== CHST14 (Carbohydrate sulfotransferase), Equus caballus ==

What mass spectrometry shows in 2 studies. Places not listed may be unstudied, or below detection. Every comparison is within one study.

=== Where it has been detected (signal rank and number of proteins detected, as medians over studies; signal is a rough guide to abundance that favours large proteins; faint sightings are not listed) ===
• articular cartilage — #950 of 3000 (1 study)
• deep digital flexor tendon — #2200 of 3900 (1 study)

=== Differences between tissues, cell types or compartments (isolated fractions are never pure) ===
• Equus caballus; deep digital flexor tendon vs common digital extensor tendon: 3.4-fold higher (n=19)
• Equus caballus; superficial digital flexor tendon vs common digital extensor tendon: 1.9-fold higher (n=19)